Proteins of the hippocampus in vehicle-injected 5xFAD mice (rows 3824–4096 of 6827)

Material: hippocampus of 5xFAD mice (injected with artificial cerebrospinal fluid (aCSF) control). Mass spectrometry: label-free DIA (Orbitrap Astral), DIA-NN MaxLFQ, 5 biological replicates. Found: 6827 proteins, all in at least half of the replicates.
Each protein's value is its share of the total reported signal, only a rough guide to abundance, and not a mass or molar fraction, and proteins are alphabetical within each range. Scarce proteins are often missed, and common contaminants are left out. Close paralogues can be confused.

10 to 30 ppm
{"gene name": "Aagab", "accession": "Q8R2R3", "name": "Alpha- and gamma-adaptin-binding protein p34"}
{"gene name": "Abcb6", "accession": "Q9DC29", "name": "ATP-binding cassette sub-family B member 6"}
{"gene name": "Abcg4", "accession": "Q91WA9", "name": "ATP-binding cassette subfamily G member 4"}
{"gene name": "Abhd17b", "accession": "Q7M759", "name": "Alpha/beta hydrolase domain-containing protein 17B"}
{"gene name": "Acin1", "accession": "Q9JIX8", "name": "Apoptotic chromatin condensation inducer in the nucleus"}
{"gene name": "Acss2", "accession": "Q9QXG4", "name": "Acetyl-coenzyme A synthetase, cytoplasmic"}
{"gene name": "Ahcyl2", "accession": "Q68FL4", "name": "Putative adenosylhomocysteinase 3"}
{"gene name": "Anapc2", "accession": "Q8BZQ7", "name": "Anaphase-promoting complex subunit 2"}
{"gene name": "Angel2", "accession": "Q8K1C0", "name": "Protein angel homolog 2"}
{"gene name": "Ankle2", "accession": "Q6P1H6", "name": "Ankyrin repeat and LEM domain-containing protein 2"}
{"gene name": "Ankrd13d", "accession": "Q6PD24", "name": "Ankyrin repeat domain-containing protein 13D"}
{"gene name": "Ap3b1", "accession": "Q9Z1T1", "name": "AP-3 complex subunit beta-1"}
{"gene name": "Apc", "accession": "Q61315", "name": "Adenomatous polyposis coli protein"}
{"gene name": "Apoh", "accession": "Q01339", "name": "Beta-2-glycoprotein 1"}
{"gene name": "Arid1b", "accession": "E9Q4N7", "name": "AT-rich interactive domain-containing protein 1B"}
{"gene name": "Asph", "accession": "Q8BSY0", "name": "Aspartyl/asparaginyl beta-hydroxylase"}
{"gene name": "Atf2", "accession": "P16951", "name": "Cyclic AMP-dependent transcription factor ATF-2"}
{"gene name": "Atp6ap2", "accession": "Q9CYN9", "name": "Renin receptor"}
{"gene name": "Atxn1", "accession": "P54254", "name": "Ataxin-1"}
{"gene name": "Babam1", "accession": "Q3UI43", "name": "BRISC and BRCA1-A complex member 1"}
{"gene name": "Bcl10", "accession": "Q9Z0H7", "name": "B-cell lymphoma/leukemia 10"}
{"gene name": "Bcl9", "accession": "Q9D219", "name": "B-cell CLL/lymphoma 9 protein"}
{"gene name": "Bdh2", "accession": "Q8JZV9", "name": "Dehydrogenase/reductase SDR family member 6"}
{"gene name": "Bod1", "accession": "Q5SQY2", "name": "Biorientation of chromosomes in cell division protein 1"}
{"gene name": "Borcs8", "accession": "Q9D6Y4", "name": "BLOC-1-related complex subunit 8"}
{"gene name": "Cabp1", "accession": "Q9JLK7", "name": "Calcium-binding protein 1"}
{"gene name": "Cacna1h", "accession": "O88427", "name": "Voltage-dependent T-type calcium channel subunit alpha-1H"}
{"gene name": "Cacna2d3", "accession": "Q9Z1L5", "name": "Voltage-dependent calcium channel subunit alpha-2/delta-3"}
{"gene name": "Cacnb1", "accession": "Q8R3Z5", "name": "Voltage-dependent L-type calcium channel subunit beta-1"}
{"gene name": "Casp9", "accession": "Q8C3Q9", "name": "Caspase-9"}
{"gene name": "Cbfb", "accession": "Q08024", "name": "Core-binding factor subunit beta"}
{"gene name": "Ccdc12", "accession": "Q8R344", "name": "Coiled-coil domain-containing protein 12"}
{"gene name": "Cd14", "accession": "P10810", "name": "Monocyte differentiation antigen CD14"}
{"gene name": "Cdk4", "accession": "P30285", "name": "Cyclin-dependent kinase 4"}
{"gene name": "Cdk5r1", "accession": "P61809", "name": "Cyclin-dependent kinase 5 activator 1"}
{"gene name": "Cdk5r2", "accession": "O35926", "name": "Cyclin-dependent kinase 5 activator 2"}
{"gene name": "Cdk7", "accession": "Q03147", "name": "Cyclin-dependent kinase 7"}
{"gene name": "Cfap298", "accession": "Q8BL95", "name": "Cilia- and flagella-associated protein 298"}
{"gene name": "Cfap300", "accession": "Q8CC70", "name": "Cilia- and flagella-associated protein 300"}
{"gene name": "Cfd", "accession": "P03953", "name": "Complement factor D"}
{"gene name": "Chrm3", "accession": "Q9ERZ3", "name": "Muscarinic acetylcholine receptor M3"}
{"gene name": "Clcn2", "accession": "Q9R0A1", "name": "Chloride channel protein 2"}
{"gene name": "Clic5", "accession": "Q8BXK9", "name": "Chloride intracellular channel protein 5"}
{"gene name": "Clip1", "accession": "Q922J3", "name": "CAP-Gly domain-containing linker protein 1"}
{"gene name": "Clvs2", "accession": "Q8BG92", "name": "Clavesin-2"}
{"gene name": "Cnot2", "accession": "Q8C5L3", "name": "CCR4-NOT transcription complex subunit 2"}
{"gene name": "Cnot4", "accession": "Q8BT14", "name": "CCR4-NOT transcription complex subunit 4"}
{"gene name": "Coa6", "accession": "Q8BGD8", "name": "Cytochrome c oxidase assembly factor 6 homolog"}
{"gene name": "Cog2", "accession": "Q921L5", "name": "Conserved oligomeric Golgi complex subunit 2"}
{"gene name": "Cog8", "accession": "Q9JJA2", "name": "Conserved oligomeric Golgi complex subunit 8"}
{"gene name": "Cpne7", "accession": "Q0VE82", "name": "Copine-7"}
{"gene name": "Creg1", "accession": "O88668", "name": "Protein CREG1"}
{"gene name": "Crlf3", "accession": "Q9Z2L7", "name": "Cytokine receptor-like factor 3"}
{"gene name": "Csmd1", "accession": "Q923L3", "name": "CUB and sushi domain-containing protein 1"}
{"gene name": "Csnk1e", "accession": "Q9JMK2", "name": "Casein kinase I isoform epsilon"}
{"gene name": "Ctdsp1", "accession": "P58466", "name": "Carboxy-terminal domain RNA polymerase II polypeptide A small phosphatase 1"}
{"gene name": "Ctnnbip1", "accession": "Q9JJN6", "name": "Beta-catenin-interacting protein 1"}
{"gene name": "D430041D05Rik", "accession": "A0A2R8VKG2", "name": "RIKEN cDNA D430041D05 gene"}
{"gene name": "Dctn1", "accession": "O08788", "name": "Dynactin subunit 1"}
{"gene name": "Dcun1d2", "accession": "Q8BZJ7", "name": "DCN1-like protein 2"}
{"gene name": "Derl2", "accession": "Q8BNI4", "name": "Derlin-2"}
{"gene name": "Dffa", "accession": "O54786", "name": "DNA fragmentation factor subunit alpha"}
{"gene name": "Dhps", "accession": "Q3TXU5", "name": "Deoxyhypusine synthase"}
{"gene name": "Dhrs11", "accession": "Q3U0B3", "name": "Dehydrogenase/reductase SDR family member 11"}
{"gene name": "Diablo", "accession": "Q9JIQ3", "name": "Diablo IAP-binding mitochondrial protein"}
{"gene name": "Dip2b", "accession": "Q3UH60", "name": "Disco-interacting protein 2 homolog B"}
{"gene name": "Dlg4", "accession": "Q62108", "name": "Disks large homolog 4"}
{"gene name": "Dnaaf5", "accession": "B9EJR8", "name": "Dynein axonemal assembly factor 5"}
{"gene name": "Dock5", "accession": "B2RY04", "name": "Dedicator of cytokinesis protein 5"}
{"gene name": "Dpy19l3", "accession": "Q71B07", "name": "Protein C-mannosyl-transferase DPY19L3"}
{"gene name": "Dpyd", "accession": "Q8CHR6", "name": "Dihydropyrimidine dehydrogenase [NADP(+)]"}
{"gene name": "Dusp28", "accession": "Q8BTR5", "name": "Dual specificity phosphatase 28"}
{"gene name": "Dut", "accession": "Q9CQ43", "name": "Deoxyuridine 5'-triphosphate nucleotidohydrolase"}
{"gene name": "Eef1akmt1", "accession": "Q9CY45", "name": "EEF1A lysine methyltransferase 1"}
{"gene name": "Egfr", "accession": "Q01279", "name": "Epidermal growth factor receptor"}
{"gene name": "Egln1", "accession": "Q91YE3", "name": "Egl nine homolog 1"}
{"gene name": "Eif3b", "accession": "Q8JZQ9", "name": "Eukaryotic translation initiation factor 3 subunit B"}
{"gene name": "Endog", "accession": "O08600", "name": "Endonuclease G, mitochondrial"}
{"gene name": "Etnppl", "accession": "Q8BWU8", "name": "Ethanolamine-phosphate phospho-lyase"}
{"gene name": "Fam151b", "accession": "D3YUE4", "name": "Protein FAM151B"}
{"gene name": "Fam8a1", "accession": "Q3URQ4", "name": "Family with sequence similarity 8, member A1"}
{"gene name": "Fam98c", "accession": "E9PYD1", "name": "Family with sequence similarity 98, member C"}
{"gene name": "Fbl", "accession": "P35550", "name": "rRNA 2'-O-methyltransferase fibrillarin"}
{"gene name": "Fbxo3", "accession": "Q9DC63", "name": "F-box only protein 3"}
{"gene name": "Fgfr1", "accession": "P16092", "name": "Fibroblast growth factor receptor 1"}
{"gene name": "Fgg", "accession": "Q8VCM7", "name": "Fibrinogen gamma chain"}
{"gene name": "Fhip1b", "accession": "Q3U2I3", "name": "FHF complex subunit HOOK-interacting protein 1B"}
{"gene name": "Fhl1", "accession": "P97447", "name": "Four and a half LIM domains protein 1"}
{"gene name": "Fmn2", "accession": "Q9JL04", "name": "Formin-2"}
{"gene name": "Fmo2", "accession": "Q8K2I3", "name": "Dimethylaniline monooxygenase [N-oxide-forming] 2"}
{"gene name": "Fmo5", "accession": "P97872", "name": "Flavin-containing monooxygenase 5"}
{"gene name": "G3bp1", "accession": "P97855", "name": "Ras GTPase-activating protein-binding protein 1"}
{"gene name": "Gabrb1", "accession": "P50571", "name": "Gamma-aminobutyric acid receptor subunit beta-1"}
{"gene name": "Gabrg2", "accession": "P22723", "name": "Gamma-aminobutyric acid receptor subunit gamma-2"}
{"gene name": "Gar1", "accession": "Q9CY66", "name": "H/ACA ribonucleoprotein complex subunit 1"}
{"gene name": "Gdpd2", "accession": "Q9ESM6", "name": "Glycerophosphoinositol inositolphosphodiesterase GDPD2"}
{"gene name": "Gpc1", "accession": "Q9QZF2", "name": "Glypican-1"}
{"gene name": "Gpr89", "accession": "Q8BS95", "name": "Golgi pH regulator"}
{"gene name": "Gtf2f2", "accession": "Q8R0A0", "name": "General transcription factor IIF subunit 2"}
{"gene name": "Hdgfl2", "accession": "Q3UMU9", "name": "Hepatoma-derived growth factor-related protein 2"}
{"gene name": "Hdlbp", "accession": "Q8VDJ3", "name": "Vigilin"}
{"gene name": "Hip1", "accession": "Q8VD75", "name": "Huntingtin-interacting protein 1"}
{"gene name": "Hnrnpll", "accession": "Q921F4", "name": "Heterogeneous nuclear ribonucleoprotein L-like"}
{"gene name": "Ighg2c", "accession": "A0A0A6YY53", "name": "Immunoglobulin heavy constant gamma 2C"}
{"gene name": "Inafm2", "accession": "A0A1L1STD6", "name": "InaF motif containing 2"}
{"gene name": "Inpp5f", "accession": "Q8CDA1", "name": "Phosphatidylinositide phosphatase SAC2"}
{"gene name": "Ireb2", "accession": "Q811J3", "name": "Iron-responsive element-binding protein 2"}
{"gene name": "Irf9", "accession": "Q61179", "name": "Interferon regulatory factor 9"}
{"gene name": "Isoc2b", "accession": "Q9DCC7", "name": "Isochorismatase domain-containing protein 2B"}
{"gene name": "Itga5", "accession": "P11688", "name": "Integrin alpha-5"}
{"gene name": "Kars1", "accession": "Q99MN1", "name": "Lysine--tRNA ligase"}
{"gene name": "Katnb1", "accession": "Q8BG40", "name": "Katanin p80 WD40 repeat-containing subunit B1"}
{"gene name": "Kcna6", "accession": "Q61923", "name": "Potassium voltage-gated channel subfamily A member 6"}
{"gene name": "Kctd1", "accession": "Q5M956", "name": "BTB/POZ domain-containing protein KCTD1"}
{"gene name": "Klc2", "accession": "O88448", "name": "Kinesin light chain 2"}
{"gene name": "Klk6", "accession": "Q91Y82", "name": "Kallikrein related-peptidase 6"}
{"gene name": "Lbhd2", "accession": "G3UW55", "name": "LBH domain containing 2"}
{"gene name": "Lhfpl6", "accession": "Q8BM86", "name": "LHFPL tetraspan subfamily member 6 protein"}
{"gene name": "Limch1", "accession": "Q3UH68", "name": "LIM and calponin homology domains-containing protein 1"}
{"gene name": "Lin7b", "accession": "O88951", "name": "Protein lin-7 homolog B"}
{"gene name": "Lrfn1", "accession": "Q2WF71", "name": "Leucine-rich repeat and fibronectin type III domain-containing protein 1"}
{"gene name": "Lrp8", "accession": "Q924X6", "name": "Low-density lipoprotein receptor-related protein 8"}
{"gene name": "Lrrc14", "accession": "Q8VC16", "name": "Leucine-rich repeat-containing protein 14"}
{"gene name": "Mavs", "accession": "Q8VCF0", "name": "Mitochondrial antiviral-signaling protein"}
{"gene name": "Mea1", "accession": "Q64327", "name": "Male-enhanced antigen 1"}
{"gene name": "Med24", "accession": "Q99K74", "name": "Mediator of RNA polymerase II transcription subunit 24"}
{"gene name": "Mest", "accession": "Q07646", "name": "Mesoderm-specific transcript protein"}
{"gene name": "Mettl16", "accession": "Q9CQG2", "name": "RNA N(6)-adenosine-methyltransferase METTL16"}
{"gene name": "Mfge8", "accession": "P21956", "name": "Lactadherin"}
{"gene name": "Mgrn1", "accession": "Q9D074", "name": "E3 ubiquitin-protein ligase MGRN1"}
{"gene name": "Mink1", "accession": "Q9JM52", "name": "Misshapen-like kinase 1"}
{"gene name": "Mrc1", "accession": "Q61830", "name": "Macrophage mannose receptor 1"}
{"gene name": "Mrpl34", "accession": "Q99N91", "name": "Large ribosomal subunit protein bL34m"}
{"gene name": "Mrpl37", "accession": "Q921S7", "name": "Large ribosomal subunit protein mL37"}
{"gene name": "Mrpl45", "accession": "Q9D0Q7", "name": "Large ribosomal subunit protein mL45"}
{"gene name": "Msi2", "accession": "Q920Q6", "name": "RNA-binding protein Musashi homolog 2"}
{"gene name": "Mtcl3", "accession": "Q6NZL0", "name": "Microtubule cross-linking factor 3"}
{"gene name": "Mthfd2", "accession": "P18155", "name": "Bifunctional methylenetetrahydrofolate dehydrogenase/cyclohydrolase, mitochondrial"}
{"gene name": "Myef2", "accession": "Q8C854", "name": "Myelin expression factor 2"}
{"gene name": "Nab2", "accession": "Q61127", "name": "NGFI-A-binding protein 2"}
{"gene name": "Nav1", "accession": "Q8CH77", "name": "Neuron navigator 1"}
{"gene name": "Ncbp1", "accession": "Q3UYV9", "name": "Nuclear cap-binding protein subunit 1"}
{"gene name": "Nectin3", "accession": "Q9JLB9", "name": "Nectin-3"}
{"gene name": "Nelfb", "accession": "Q8C4Y3", "name": "Negative elongation factor B"}
{"gene name": "Nkiras1", "accession": "Q8CEC5", "name": "NF-kappa-B inhibitor-interacting Ras-like protein 1"}
{"gene name": "Nme7", "accession": "Q9QXL8", "name": "Nucleoside diphosphate kinase homolog 7"}
{"gene name": "Nradd", "accession": "Q8CJ26", "name": "Death domain-containing membrane protein NRADD"}
{"gene name": "Nrxn2", "accession": "E9Q7X7", "name": "Neurexin-2"}
{"gene name": "Nt5c1a", "accession": "A3KFX0", "name": "Cytosolic 5'-nucleotidase 1A"}
{"gene name": "Nt5c2", "accession": "Q3V1L4", "name": "Cytosolic purine 5'-nucleotidase"}
{"gene name": "Nubp2", "accession": "Q9R061", "name": "Cytosolic Fe-S cluster assembly factor NUBP2"}
{"gene name": "Nudt14", "accession": "Q9D142", "name": "Uridine diphosphate glucose pyrophosphatase NUDT14"}
{"gene name": "Nup188", "accession": "Q6ZQH8", "name": "Nucleoporin NUP188"}
{"gene name": "Os9", "accession": "Q8K2C7", "name": "Protein OS-9"}
{"gene name": "Osmr", "accession": "O70458", "name": "Oncostatin-M-specific receptor subunit beta"}
{"gene name": "Ovca2", "accession": "Q9D7E3", "name": "Esterase OVCA2"}
{"gene name": "Paqr8", "accession": "Q80ZE5", "name": "Membrane progestin receptor beta"}
{"gene name": "Parvg", "accession": "Q9ERD8", "name": "Gamma-parvin"}
{"gene name": "Pcdhgc5", "accession": "Q91XW9", "name": "Pcdhgc5 protein"}
{"gene name": "Pdlim4", "accession": "P70271", "name": "PDZ and LIM domain protein 4"}
{"gene name": "Pgm5", "accession": "Q8BZF8", "name": "Phosphoglucomutase-like protein 5"}
{"gene name": "Phactr4", "accession": "Q501J7", "name": "Phosphatase and actin regulator 4"}
{"gene name": "Phospho1", "accession": "Q8R2H9", "name": "Phosphoethanolamine/phosphocholine phosphatase"}
{"gene name": "Pigu", "accession": "Q8K358", "name": "GPI-anchor transamidase component PIGU"}
{"gene name": "Pip5k1a", "accession": "P70182", "name": "Phosphatidylinositol 4-phosphate 5-kinase type-1 alpha"}
{"gene name": "Plpp7", "accession": "Q91WB2", "name": "Inactive phospholipid phosphatase 7"}
{"gene name": "Pofut1", "accession": "Q91ZW2", "name": "GDP-fucose protein O-fucosyltransferase 1"}
{"gene name": "Poldip2", "accession": "Q91VA6", "name": "Polymerase delta-interacting protein 2"}
{"gene name": "Ppp4c", "accession": "P97470", "name": "Serine/threonine-protein phosphatase 4 catalytic subunit"}
{"gene name": "Ppp4r4", "accession": "Q8C0Y0", "name": "Serine/threonine-protein phosphatase 4 regulatory subunit 4"}
{"gene name": "Prex1", "accession": "Q69ZK0", "name": "Phosphatidylinositol 3,4,5-trisphosphate-dependent Rac exchanger 1 protein"}
{"gene name": "Prkag1", "accession": "O54950", "name": "5'-AMP-activated protein kinase subunit gamma-1"}
{"gene name": "Prkar1b", "accession": "P12849", "name": "cAMP-dependent protein kinase type I-beta regulatory subunit"}
{"gene name": "Prmt8", "accession": "Q6PAK3", "name": "Protein arginine N-methyltransferase 8"}
{"gene name": "Prom1", "accession": "O54990", "name": "Prominin-1"}
{"gene name": "Prrc1", "accession": "Q3UPH1", "name": "Protein PRRC1"}
{"gene name": "Psmg2", "accession": "Q9EST4", "name": "Proteasome assembly chaperone 2"}
{"gene name": "Pter", "accession": "Q60866", "name": "N-acetyltaurine hydrolase"}
{"gene name": "Ptpn12", "accession": "P35831", "name": "Tyrosine-protein phosphatase non-receptor type 12"}
{"gene name": "Ptprg", "accession": "Q05909", "name": "Receptor-type tyrosine-protein phosphatase gamma"}
{"gene name": "Pxmp2", "accession": "P42925", "name": "Peroxisomal membrane protein 2"}
{"gene name": "Q8WUR0", "accession": "Q8WUR0", "name": "Protein C19orf12 homolog"}
{"gene name": "Rab22a", "accession": "P35285", "name": "Ras-related protein Rab-22A"}
{"gene name": "Rab40c", "accession": "Q8VHQ4", "name": "Ras-related protein Rab-40C"}
{"gene name": "Rabgef1", "accession": "Q9JM13", "name": "Rab5 GDP/GTP exchange factor"}
{"gene name": "Rapgef1", "accession": "A1L338", "name": "Rap guanine nucleotide exchange factor (GEF) 1"}
{"gene name": "Rapgefl1", "accession": "Q68EF8", "name": "Rap guanine nucleotide exchange factor-like 1"}
{"gene name": "Rbm17", "accession": "Q8JZX4", "name": "Splicing factor 45"}
{"gene name": "Rgs17", "accession": "Q9QZB0", "name": "Regulator of G-protein signaling 17"}
{"gene name": "Rhof", "accession": "Q8BYP3", "name": "Rho-related GTP-binding protein RhoF"}
{"gene name": "Rmdn3", "accession": "Q3UJU9", "name": "Regulator of microtubule dynamics protein 3"}
{"gene name": "Rprd2", "accession": "Q6NXI6", "name": "Regulation of nuclear pre-mRNA domain-containing protein 2"}
{"gene name": "Rps2", "accession": "P25444", "name": "Small ribosomal subunit protein uS5"}
{"gene name": "Rrm2b", "accession": "Q6PEE3", "name": "Ribonucleoside-diphosphate reductase subunit M2 B"}
{"gene name": "Rufy2", "accession": "Q8R4C2", "name": "RUN and FYVE domain-containing protein 2"}
{"gene name": "Scamp2", "accession": "Q9ERN0", "name": "Secretory carrier-associated membrane protein 2"}
{"gene name": "Scarb1", "accession": "Q61009", "name": "Scavenger receptor class B member 1"}
{"gene name": "Scfd1", "accession": "Q8BRF7", "name": "Sec1 family domain-containing protein 1"}
{"gene name": "Scrg1", "accession": "O88745", "name": "Scrapie-responsive protein 1"}
{"gene name": "Sdcbp", "accession": "O08992", "name": "Syntenin-1"}
{"gene name": "Sec14l1", "accession": "A8Y5H7", "name": "SEC14-like protein 1"}
{"gene name": "Sec24a", "accession": "Q3U2P1", "name": "Protein transport protein Sec24A"}
{"gene name": "Sema6d", "accession": "Q76KF0", "name": "Semaphorin-6D"}
{"gene name": "Serpinb8", "accession": "O08800", "name": "Serpin B8"}
{"gene name": "Serpinf1", "accession": "P97298", "name": "Pigment epithelium-derived factor"}
{"gene name": "Sf3a2", "accession": "Q62203", "name": "Splicing factor 3A subunit 2"}
{"gene name": "Shmt1", "accession": "P50431", "name": "Serine hydroxymethyltransferase, cytosolic"}
{"gene name": "Sirt3", "accession": "Q8R104", "name": "NAD-dependent protein deacetylase sirtuin-3"}
{"gene name": "Skap2", "accession": "Q3UND0", "name": "Src kinase-associated phosphoprotein 2"}
{"gene name": "Skic3", "accession": "F8VPK0", "name": "Superkiller complex protein 3"}
{"gene name": "Slc18a3", "accession": "O35304", "name": "Vesicular acetylcholine transporter"}
{"gene name": "Slc1a5", "accession": "P51912", "name": "Neutral amino acid transporter B(0)"}
{"gene name": "Slc24a3", "accession": "Q99PD7", "name": "Sodium/potassium/calcium exchanger 3"}
{"gene name": "Slc25a35", "accession": "Q5SWT3", "name": "Solute carrier family 25 member 35"}
{"gene name": "Slc35b2", "accession": "Q91ZN5", "name": "Adenosine 3'-phospho 5'-phosphosulfate transporter 1"}
{"gene name": "Slc39a6", "accession": "Q8C145", "name": "Zinc transporter ZIP6"}
{"gene name": "Slc6a20b/Slc6a20a", "accession": "O88575", "name": "Sodium- and chloride-dependent transporter XTRP3B"}
{"gene name": "Slirp", "accession": "Q9D8T7", "name": "SRA stem-loop-interacting RNA-binding protein, mitochondrial"}
{"gene name": "Smarca2", "accession": "Q6DIC0", "name": "SWI/SNF-related matrix-associated actin-dependent regulator of chromatin subfamily A member 2"}
{"gene name": "Smarcd3", "accession": "Q6P9Z1", "name": "SWI/SNF-related matrix-associated actin-dependent regulator of chromatin subfamily D member 3"}
{"gene name": "Smim12", "accession": "Q78RX3", "name": "Small integral membrane protein 12"}
{"gene name": "Smug1", "accession": "Q6P5C5", "name": "Single-strand selective monofunctional uracil DNA glycosylase"}
{"gene name": "Snrpd2", "accession": "P62317", "name": "Small nuclear ribonucleoprotein Sm D2"}
{"gene name": "Snx14", "accession": "Q8BHY8", "name": "Sorting nexin-14"}
{"gene name": "Sowahc", "accession": "Q8C0J6", "name": "Ankyrin repeat domain-containing protein SOWAHC"}
{"gene name": "Spag1", "accession": "Q80ZX8", "name": "Sperm-associated antigen 1"}
{"gene name": "Spag9", "accession": "Q58A65", "name": "C-Jun-amino-terminal kinase-interacting protein 4"}
{"gene name": "Spns1", "accession": "Q8R0G7", "name": "Protein spinster homolog 1"}
{"gene name": "Spp1", "accession": "P10923", "name": "Osteopontin"}
{"gene name": "Sqor", "accession": "Q9R112", "name": "Sulfide:quinone oxidoreductase, mitochondrial"}
{"gene name": "Src", "accession": "P05480", "name": "Proto-oncogene tyrosine-protein kinase Src"}
{"gene name": "Srrm2", "accession": "Q8BTI8", "name": "Serine/arginine repetitive matrix protein 2"}
{"gene name": "Stab1", "accession": "Q8R4Y4", "name": "Stabilin-1"}
{"gene name": "Stom", "accession": "P54116", "name": "Stomatin"}
{"gene name": "Strip1", "accession": "Q8C079", "name": "Striatin-interacting protein 1"}
{"gene name": "Syt7", "accession": "Q9R0N7", "name": "Synaptotagmin-7"}
{"gene name": "Tab1", "accession": "Q8CF89", "name": "TGF-beta-activated kinase 1 and MAP3K7-binding protein 1"}
{"gene name": "Tatdn1", "accession": "Q6P8M1", "name": "Deoxyribonuclease TATDN1"}
{"gene name": "Tbc1d14", "accession": "Q8CGA2", "name": "TBC1 domain family member 14"}
{"gene name": "Tbce", "accession": "Q8CIV8", "name": "Tubulin-specific chaperone E"}
{"gene name": "Tceal3", "accession": "Q8R0A5", "name": "Transcription elongation factor A protein-like 3"}
{"gene name": "Tenm3", "accession": "Q9WTS6", "name": "Teneurin-3"}
{"gene name": "Terf2ip", "accession": "Q91VL8", "name": "Telomeric repeat-binding factor 2-interacting protein 1"}
{"gene name": "Tesc", "accession": "Q9JKL5", "name": "Calcineurin B homologous protein 3"}
{"gene name": "Tfb1m", "accession": "Q8JZM0", "name": "Dimethyladenosine transferase 1, mitochondrial"}
{"gene name": "Tgm2", "accession": "P21981", "name": "Protein-glutamine gamma-glutamyltransferase 2"}
{"gene name": "Tjp1", "accession": "P39447", "name": "Tight junction protein 1"}
{"gene name": "Tlcd1", "accession": "Q99JT6", "name": "TLC domain-containing protein 1"}
{"gene name": "Tlr3", "accession": "Q99MB1", "name": "Toll-like receptor 3"}
{"gene name": "Tm9sf1", "accession": "Q9DBU0", "name": "Transmembrane 9 superfamily member 1"}
{"gene name": "Tmem132b", "accession": "F7BAB2", "name": "Transmembrane protein 132B"}
{"gene name": "Tmem161b", "accession": "Q8C2L6", "name": "Transmembrane protein 161B"}
{"gene name": "Tor1aip1", "accession": "Q921T2", "name": "Torsin-1A-interacting protein 1"}
{"gene name": "Tor1aip2", "accession": "Q8BYU6", "name": "Torsin-1A-interacting protein 2"}
{"gene name": "Tpcn1", "accession": "Q9EQJ0", "name": "Two pore calcium channel protein 1"}
{"gene name": "Tpm4", "accession": "Q6IRU2", "name": "Tropomyosin alpha-4 chain"}
{"gene name": "Trmt5", "accession": "Q9D0C4", "name": "tRNA (guanine(37)-N(1))-methyltransferase"}
{"gene name": "Trub1", "accession": "Q8C0D0", "name": "Pseudouridylate synthase TRUB1"}
{"gene name": "Ttc19", "accession": "Q8CC21", "name": "Tetratricopeptide repeat protein 19, mitochondrial"}
{"gene name": "Ttc5", "accession": "Q99LG4", "name": "Tetratricopeptide repeat protein 5"}
{"gene name": "Ube3c", "accession": "Q80U95", "name": "Ubiquitin-protein ligase E3C"}
{"gene name": "Ugcg", "accession": "O88693", "name": "Ceramide glucosyltransferase"}
{"gene name": "Utrn", "accession": "E9Q6R7", "name": "Utrophin"}
{"gene name": "Vma22", "accession": "Q8VE99", "name": "Vacuolar ATPase assembly protein VMA22"}
{"gene name": "Vmn2r18", "accession": "A0A3B2W3Z9", "name": "Vomeronasal 2, receptor 18"}
{"gene name": "Vtn", "accession": "P29788", "name": "Vitronectin"}
{"gene name": "Wasf3", "accession": "Q8VHI6", "name": "Actin-binding protein WASF3"}
{"gene name": "Washc4", "accession": "Q3UMB9", "name": "WASH complex subunit 4"}
{"gene name": "Wdr18", "accession": "Q4VBE8", "name": "WD repeat-containing protein 18"}
{"gene name": "Wdr7", "accession": "Q920I9", "name": "WD repeat-containing protein 7"}
{"gene name": "Xpo4", "accession": "Q9ESJ0", "name": "Exportin-4"}
{"gene name": "Zfand6", "accession": "Q9DCH6", "name": "AN1-type zinc finger protein 6"}
{"gene name": "Zfpl1", "accession": "Q9DB43", "name": "Zinc finger protein-like 1"}